NDUFS1 – NADH-ubiquinone oxidoreductase 75 kDa subunit, mitochondrial, Oryctolagus cuniculus [G1T359]

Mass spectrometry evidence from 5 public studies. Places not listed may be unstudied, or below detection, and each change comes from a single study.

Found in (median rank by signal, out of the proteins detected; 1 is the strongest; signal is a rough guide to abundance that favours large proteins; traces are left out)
  heart left ventricle: #42 of 4300 (1 study)
  liver: #310 of 800 (3 studies, 270 to 740)

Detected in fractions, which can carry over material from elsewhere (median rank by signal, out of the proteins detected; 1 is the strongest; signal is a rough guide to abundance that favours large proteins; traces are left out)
  sperm, membranes: #180 of 680 (1 study)